Proteome of engineered Corynebacterium glutamicum strains built for isoprenoid production [1-191 of 1341]

Corynebacterium glutamicum is a soil bacterium long used industrially to make amino acids. Here several strains were engineered with a plasmid-borne mevalonate pathway to make isoprenoid products such as isoprenol and monoterpenes. Cultures were sampled after 24 and 48 hours of growth, and whole-cell protein was digested and measured.

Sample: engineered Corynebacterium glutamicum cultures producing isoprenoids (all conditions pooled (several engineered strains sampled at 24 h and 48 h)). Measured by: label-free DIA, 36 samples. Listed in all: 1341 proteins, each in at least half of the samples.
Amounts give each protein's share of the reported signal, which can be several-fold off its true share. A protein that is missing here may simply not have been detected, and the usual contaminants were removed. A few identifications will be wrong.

Symbol,Protein name,Abundance (ppm)
tuf,Elongation factor Tu,31000
cgR_2465,Cysteine synthase,24000
groEL2,Chaperonin GroEL 2,17000
dnaK,Chaperone protein DnaK,15000
cgR_1362,D-3-phosphoglycerate dehydrogenase,13000
pgk,Phosphoglycerate kinase,13000
cgR_1636,Glyceraldehyde-3-phosphate dehydrogenase,12000
cgR_2120,Pyruvate dehydrogenase E1 component,11000
cgR_0784,Isocitrate dehydrogenase,11000
groES,Co-chaperonin GroES,10000
fumC,Fumarate hydratase class II,10000
groEL1,Chaperonin GroEL 1,9900
cgR_0394,CSD domain-containing protein,9200
cgR_2667,Fructose-bisphosphate aldolase,8700
atpA,ATP synthase subunit alpha,8500
tpiA,Triosephosphate isomerase,8000
tsf,Elongation factor Ts,7000
cgR_0950,Enoyl-CoA hydratase 2,7000
glyA,Serine hydroxymethyltransferase,6800
eno,Enolase,6700
cgR_1424,Uncharacterized protein,6700
atpD,ATP synthase subunit beta,6600
cgR_1973,Pyruvate kinase,6500
fusA,Elongation factor G,6400
cgR_2701,Sulfate adenylyltransferase subunit 2,6400
cgR_2700,Sulfate adenylyltransferase,6200
carB,Carbamoyl-phosphate synthase large chain,6000
cgR_2032,Cell wall synthesis protein Wag31,6000
cgR_2472,AcetylCoA_hyd_C domain-containing protein,5900
cgR_1434,Usp domain-containing protein,5900
rpoC,DNA-directed RNA polymerase subunit beta',5600
metE,5-methyltetrahydropteroyltriglutamate--homocysteine methyltransferase,5400
cgR_1598,Aconitate hydratase A,5400
cgR_2704,Pyr_redox_2 domain-containing protein,5200
mdh,Malate dehydrogenase,5100
ppc,Phosphoenolpyruvate carboxylase,4900
cgR_2087,Dihydrolipoamide acetyltransferase component of pyruvate dehydrogenase complex,4700
cgR_1383,"Alpha-1,4 glucan phosphorylase",4700
cgR_1624,Transketolase,4600
cgR_0820,Biotin carboxylase,4600
clpB,Chaperone protein ClpB,4600
rpsJ,Small ribosomal subunit protein uS10,4500
cgR_2577,Diacetyl reductase ((S)-acetoin forming),4500
argG,Argininosuccinate synthase,4500
cgR_1501,FHA domain-containing protein,4400
rplF,Large ribosomal subunit protein uL6,4300
cgR_0775,Uncharacterized protein,4300
cgR_1213,Transket_pyr domain-containing protein,4200
cgR_2885,Inos-1-P_synth domain-containing protein,4200
cgR_2580,Uncharacterized protein,4100
rpoB,DNA-directed RNA polymerase subunit beta,4100
cgR_0048,Peptidyl-prolyl cis-trans isomerase,4000
cgR_2852,Uncharacterized protein,3900
clpP,ATP-dependent Clp protease proteolytic subunit,3800
cgR_2093,Glutamine synthetase,3800
ilvD,Dihydroxy-acid dehydratase,3700
cgR_1526,Pyr_redox_2 domain-containing protein,3600
tpx,Thiol peroxidase,3600
cgR_2703,Assimilatory sulfite reductase (ferredoxin),3500
deaD,ATP-dependent RNA helicase DeaD,3500
rpoA,DNA-directed RNA polymerase subunit alpha,3400
rplB,Large ribosomal subunit protein uL2,3400
adk,Adenylate kinase,3400
cgR_1613,ABC transporter domain-containing protein,3400
cgR_2657,Pyr_redox_2 domain-containing protein,3400
ettA,Energy-dependent translational throttle protein EttA,3400
rplC,Large ribosomal subunit protein uL3,3400
rplL,Large ribosomal subunit protein bL12,3400
tal,Transaldolase,3300
rpsG,Small ribosomal subunit protein uS7,3300
pckG,Phosphoenolpyruvate carboxykinase [GTP],3200
frr,Ribosome-recycling factor,3200
rpsM,Small ribosomal subunit protein uS13,3200
rplO,Large ribosomal subunit protein uL15,3100
cgR_1614,Uncharacterized protein,3000
rplI,Large ribosomal subunit protein bL9,3000
infB,Translation initiation factor IF-2,2900
cgR_2764,Uncharacterized protein,2800
cgR_0809,Pyruvate carboxylase,2800
asd,Aspartate-semialdehyde dehydrogenase,2800
cgR_1615,SufBD_N domain-containing protein,2800
cgR_0838,Uncharacterized protein,2800
guaB,Inosine-5'-monophosphate dehydrogenase,2700
pnp,Polyribonucleotide nucleotidyltransferase,2700
cgR_1438,Uncharacterized protein,2600
purS,Phosphoribosylformylglycinamidine synthase subunit PurS,2600
cgR_2406,Enoyl-CoA hydratase 2,2600
rpsS,Small ribosomal subunit protein uS19,2600
cgR_0753,Uncharacterized protein,2600
proA,Gamma-glutamyl phosphate reductase,2500
purL,Phosphoribosylformylglycinamidine synthase subunit PurL,2500
cgR_2012,Uncharacterized protein,2500
cgR_1728,Uncharacterized protein,2400
rpsQ,Small ribosomal subunit protein uS17,2400
rplA,Large ribosomal subunit protein uL1,2400
tig,Trigger factor,2400
ftsZ,Cell division protein FtsZ,2400
rpsE,Small ribosomal subunit protein uS5,2400
pheT,Phenylalanine--tRNA ligase beta subunit,2400
thiM,Hydroxyethylthiazole kinase,2400
cgR_0377,Uncharacterized protein,2400
ilvC,Ketol-acid reductoisomerase (NADP(+)),2400
gpmA,"2,3-bisphosphoglycerate-dependent phosphoglycerate mutase",2400
rpsF,30S ribosomal protein S6,2300
cgR_0403,PKS_ER domain-containing protein,2300
cgR_1656,Uncharacterized protein,2300
pfkA,ATP-dependent 6-phosphofructokinase,2300
glyQS,Glycine--tRNA ligase,2300
cgR_0943,Citrate synthase,2300
rpsD,Small ribosomal subunit protein uS4,2300
rplE,Large ribosomal subunit protein uL5,2300
rplD,Large ribosomal subunit protein uL4,2200
cgR_0439,Dihydrolipoyl dehydrogenase,2200
gatB,Aspartyl/glutamyl-tRNA(Asn/Gln) amidotransferase subunit B,2200
cgR_0176,Peptidase M20 domain-containing protein 2,2200
ileS,Isoleucine--tRNA ligase,2200
cgR_1308,ETF domain-containing protein,2100
cgR_1513,"6-phosphogluconate dehydrogenase, decarboxylating",2100
cgR_0269,FAD-binding PCMH-type domain-containing protein,2100
cgR_2321,Aminopeptidase N,2100
cgR_0444,Uncharacterized protein,2100
cgR_2467,Uncharacterized protein,2100
rpsP,Small ribosomal subunit protein bS16,2000
rpsC,Small ribosomal subunit protein uS3,2000
cgR_1103,"Fructose-1,6-bisphosphatase",2000
cgR_1307,ETF domain-containing protein,2000
cgR_1717,Uncharacterized protein,1900
cgR_0469,Uncharacterized protein,1900
cgR_2826,Aldehyde dehydrogenase (NAD(+)),1900
cgR_2482,Ferric nitrobindin-like protein,1800
cgR_1750,Diphtheria toxin repressor,1800
hpf,Ribosome hibernation promoting factor,1800
guaA,GMP synthase [glutamine-hydrolyzing],1800
cgR_2060,Phospho-2-dehydro-3-deoxyheptonate aldolase,1800
rpsB,Small ribosomal subunit protein uS2,1800
cgR_0332,Catalase domain-containing protein,1800
ispG,4-hydroxy-3-methylbut-2-en-1-yl diphosphate synthase (flavodoxin),1800
cgR_2169,4-alpha-glucanotransferase,1800
cgR_1262,Homoserine dehydrogenase,1800
thiE,Thiamine-phosphate synthase,1700
cgR_2880,ABM domain-containing protein,1700
rplX,Large ribosomal subunit protein uL24,1700
rpmC,Large ribosomal subunit protein uL29,1700
serC,Phosphoserine aminotransferase,1700
rplJ,Large ribosomal subunit protein uL10,1700
cgR_2103,Uncharacterized protein,1700
cgR_2980,Thioredoxin reductase,1700
purH,Bifunctional purine biosynthesis protein PurH,1700
rplV,Large ribosomal subunit protein uL22,1600
cgR_0881,Uncharacterized protein,1600
cgR_2446,"Phosphoglucomutase (alpha-D-glucose-1,6-bisphosphate-dependent)",1600
pdxS,Pyridoxal 5'-phosphate synthase subunit PdxS,1600
rplY,Large ribosomal subunit protein bL25,1600
gyrA,DNA gyrase subunit A,1600
rpmA,Large ribosomal subunit protein bL27,1600
cgR_2242,Aldo_ket_red domain-containing protein,1500
pyrH,Uridylate kinase,1500
argH,Argininosuccinate lyase,1500
purQ,Phosphoribosylformylglycinamidine synthase subunit PurQ,1500
rpsL,Small ribosomal subunit protein uS12,1400
cgR_1601,NAD(P)-bd_dom domain-containing protein,1400
cgR_2113,zf-RING_7 domain-containing protein,1400
carA,Carbamoyl-phosphate synthase small chain,1400
cgR_0252,CSD domain-containing protein,1400
rplU,Large ribosomal subunit protein bL21,1400
cgR_1140,Sigma-54 factor interaction domain-containing protein,1400
cgR_2827,Glutamate dehydrogenase,1400
cgR_1763,Phosphoenolpyruvate-protein phosphotransferase,1400
cgR_2502,Adenylosuccinate lyase,1400
rpsI,Small ribosomal subunit protein uS9,1400
cgR_2443,Uncharacterized protein,1400
cgR_2337,CMD domain-containing protein,1400
argD,Acetylornithine aminotransferase,1400
rpsR,Small ribosomal subunit protein bS18,1400
thrS,Threonine--tRNA ligase,1300
gatA,Glutamyl-tRNA(Gln) amidotransferase subunit A,1300
cgR_0895,UPF0182 protein cgR_0895,1300
hisF,Imidazole glycerol phosphate synthase subunit HisF,1300
cgR_1612,Cysteine desulfurase,1300
cgR_1510,Uncharacterized protein,1300
cgR_1961,Uncharacterized protein,1300
cgR_2877,HTH marR-type domain-containing protein,1300
cgR_2728,Uncharacterized protein,1300
cgR_1964,Glutamate dehydrogenase,1300
rnj,Ribonuclease J,1300
cgR_0827,Uncharacterized protein,1300
folD,Bifunctional protein FolD,1200
gyrB,DNA gyrase subunit B,1200
cgR_1185,Ferredoxin,1200
cgR_1776,Uncharacterized protein,1200
cgR_2572,Aldedh domain-containing protein,1200

The most abundant proteins are translation elongation factors Tu, Ts and G, the GroEL/GroES and DnaK chaperones, and enzymes of glycolysis and the citric acid cycle, as expected for growing bacterial cells. Cysteine synthase ranks unusually high, and two sulfate adenylyltransferase subunits also appear among the top proteins, pointing to active sulfur assimilation. Because several differently engineered strains and two time points are pooled, the ranking reflects an average across these cultures.